# Rattus norvegicus Heat shock protein HSP 90-beta (Hsp90ab1)

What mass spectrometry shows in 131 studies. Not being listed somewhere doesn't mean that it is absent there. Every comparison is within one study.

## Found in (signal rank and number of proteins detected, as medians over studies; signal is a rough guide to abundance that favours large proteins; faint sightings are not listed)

• INS-1 832/13 cells; no. 2 of 3200 (1 study)
• heart primordium; no. 4 of 7200 (1 study)
• primitive heart tube; no. 4 of 7100 (1 study)
• INS-1 cells; no. 4 of 5000 (1 study)
• RCS cells; no. 4 of 3400 (1 study)
• thymus; no. 5 of 3800 (1 study)
• PC12 cells; no. 8 of 3600 (3 studies, 5 to 11)
• oligodendrocyte precursor cells; no. 8 of 3400 (1 study)
• INS-1E cells; no. 11 of 6300 (2 studies, 6 to 16)
• ependymal cells; no. 5 of 1100 (1 study)
• NR8383 macrophages; no. 6 of 1300 (1 study)
• cultured neuronal cells; no. 15 of 6300 (1 study)
• cortical neurons; no. 12 of 3300 (2 studies, 8 to 17)
• neurointermediate lobe of pituitary; no. 22 of 7400 (2 studies, 21 to 23)
• cardiac fibroblasts; no. 16 of 2800 (1 study)
• cerebellum molecular layer; no. 22 of 5100 (1 study)
• NR8383 cells; no. 24 of 3700 (2 studies, 8 to 40)
• cerebellar white matter; no. 29 of 4900 (1 study)
• right atrium; no. 33 of 5700 (1 study)
• trigeminal ganglion; no. 32 of 4800 (1 study)
• medial amygdala; no. 31 of 4500 (1 study)
• nucleus accumbens; no. 36 of 5900 (2 studies, 33 to 40)
• lung; no. 34 of 5100 (3 studies, 32 to 54)
• left atrium; no. 40 of 5600 (1 study)
• astrocytes; no. 28 of 2200 (2 studies, 11 to 44)
• spleen; no. 30 of 2600 (1 study)
• R28 cells; no. 38 of 4200 (1 study)
• cardiomyocyte-neuron co-culture; no. 30 of 2500 (1 study)
• testis; no. 34 of 3000 (4 studies, 20 to 75)
• medial prefrontal cortex; no. 42 of 4500 (1 study)
• C6 cells; no. 21 of 1100 (2 studies, 10 to 32)
• cardiomyocytes; no. 36 of 3000 (3 studies, 14 to 120)
• hippocampus; no. 43 of 4000 (11 studies, middle half 31 to 77)
• liver microtissues; no. 23 of 880 (1 study)
• neocortex; no. 54 of 3300 (1 study)
• kidney; no. 61 of 4000 (6 studies, 25 to 120)
• Sertoli cells; no. 66 of 4400 (1 study)
• glomerulus; no. 79 of 6200 (1 study)
• frontal cortex; no. 77 of 5800 (2 studies, 65 to 89)
• bone marrow mesenchymal stromal cells; no. 88 of 7300 (1 study)
• left ventricle; no. 77 of 5400 (1 study)
• ovary; no. 54 of 2400 (1 study)
• colon; no. 47 of 1800 (1 study)
• brain; no. 66 of 3200 (9 studies, middle half 50 to 110)
• spinal cord; no. 88 of 5500 (4 studies, 67 to 250)
• heart ventricle; no. 55 of 2100 (1 study)
• liver; no. 66 of 3000 (14 studies, middle half 50 to 87)
• bronchoalveolar lavage fluid; no. 27 of 470 (1 study)
• primary hepatocytes; no. 61 of 2200 (1 study)
• right ventricle; no. 76 of 3200 (2 studies, 68 to 84)
• submandibular gland; no. 100 of 4700 (1 study)
• kidney tubules; no. 120 of 5900 (1 study)
• skin; no. 47 of 780 (1 study)
• spermatocytes; no. 110 of 4300 (1 study)
• biotube graft; no. 69 of 1600 (1 study)
• skeletal muscle; no. 89 of 2600 (2 studies, 80 to 98)
• spermatids; no. 120 of 4200 (1 study)
• heart left ventricle; no. 120 of 3300 (5 studies, 86 to 210)
• lateral septum; no. 130 of 3800 (1 study)
• visual cortex; no. 110 of 1900 (1 study)
• heart; no. 120 of 2100 (13 studies, middle half 87 to 130)
• atrial cardiomyocytes; no. 170 of 4400 (1 study)
• muscle; no. 110 of 1400 (1 study)
• retina; no. 84 of 520 (2 studies, 58 to 110)
• gastrocnemius muscle; no. 81 of 400 (1 study)
• plantaris muscle; no. 150 of 1100 (1 study)
• spinal dorsal horn; no. 180 of 1700 (1 study)
• tibialis anterior muscle; no. 160 of 640 (1 study)
• urine; no. 290 of 1900 (1 study)
• periodontal ligament; no. 94 of 190 (1 study)
• cochlea; no. 330 of 2000 (1 study)
• cerebrospinal fluid; no. 460 of 990 (1 study)

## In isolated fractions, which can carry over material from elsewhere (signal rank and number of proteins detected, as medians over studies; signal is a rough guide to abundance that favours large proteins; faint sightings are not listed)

• PC12 cells, culture medium; no. 7 of 1600 (2 studies, 6 to 8)
• INS-1E cells, cytoplasm; no. 16 of 6800 (1 study)
• neonatal ventricular myocytes, culture medium; no. 13 of 620 (1 study)
• prefrontal cortex, cytosol; no. 20 of 1200 (2 studies, 10 to 30)
• cultured neuronal cells, culture medium; no. 32 of 2900 (1 study)
• hippocampus, synaptoneurosomes; no. 38 of 3800 (1 study)
• prefrontal cortex, synaptosol; no. 22 of 850 (1 study)
• cultured neurons, membranes; no. 42 of 2300 (1 study)
• prefrontal cortex, synaptosomes; no. 43 of 1800 (1 study)
• L6 myoblasts, membranes; no. 84 of 6200 (1 study)
• prefrontal cortex, non-synaptic mitochondria; no. 34 of 960 (1 study)
• C6 cells, culture medium; no. 28 of 630 (1 study)
• NR8383 macrophages, culture medium; no. 38 of 540 (1 study)
• frontal cortex, synaptosomes; no. 140 of 6700 (1 study)
• outer renal cortex, depleted of abundant proteins; no. 67 of 1500 (1 study)
• juxtamedullary renal cortex, depleted of abundant proteins; no. 68 of 1500 (1 study)
• INS-1E cells, membranes; no. 190 of 9300 (1 study)
• NR8383 cells, culture medium; no. 42 of 450 (1 study)
• precision-cut lung slices, culture medium; no. 31 of 220 (1 study)
• right ventricle, mitochondria; no. 100 of 2500 (1 study)
• hippocampus, synaptosomes; no. 100 of 2100 (1 study)
• heart, mitochondria; no. 74 of 790 (1 study)
• striatum, membranes; no. 130 of 2400 (1 study)
• spleen, extracellular matrix extract; no. 70 of 480 (1 study)
• cardiomyocytes, membranes and myofilaments; no. 150 of 1500 (1 study)
• INS-1E cells, nucleus; no. 470 of 9300 (1 study)
• primary hepatocytes, culture medium; no. 170 of 720 (1 study)
• cortical neurons, cell surface; no. 230 of 830 (1 study)
• spermatids, manchette; no. 350 of 1700 (1 study)
• liver, microsomes; no. 970 of 5400 (1 study)

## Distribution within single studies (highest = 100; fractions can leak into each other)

• fractions of INS-1E cells: cytoplasm 100, whole 32, membranes 5, nucleus 3

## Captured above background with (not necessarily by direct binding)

• biotinylated (+H2O2) vs non-activated (-H2O2) Cavβ2b-APEX2 pull-down — streptavidin pull-downs from adult rat cardiomyocytes expressing Cavβ2b-V5-APEX2, treated with biotin-phenol — 6.5-fold (n=3)

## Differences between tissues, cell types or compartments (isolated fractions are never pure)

• synaptic vesicle fraction vs synaptosome fraction — Rattus norvegicus brain — 6.6-fold lower (n=3)
• cytoplasm vs total lysate — Rattus norvegicus INS-1E cells — 2.2-fold higher (n=3)
• membrane fraction vs total lysate — Rattus norvegicus INS-1E cells — 7.9-fold lower (n=3)
• nucleus vs total lysate — Rattus norvegicus INS-1E cells — 11-fold lower (n=3)
• testis vs liver, both fresh frozen — Rattus norvegicus — 1.7-fold lower (n=4)